A0A287P780 (Cation_ATPase_N domain-containing protein) in Hordeum vulgare

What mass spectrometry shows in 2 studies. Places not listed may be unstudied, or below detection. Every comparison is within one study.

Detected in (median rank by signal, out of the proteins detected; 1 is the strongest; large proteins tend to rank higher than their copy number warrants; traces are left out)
- root  #750 of 1900 (1 study)
- shoot  #820 of 1800 (1 study)
- root tip  #1800 of 3900 (1 study)

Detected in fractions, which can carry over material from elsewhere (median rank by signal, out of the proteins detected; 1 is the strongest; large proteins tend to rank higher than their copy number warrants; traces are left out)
- root tip, chromosome-depleted fraction  #1100 of 4200 (1 study)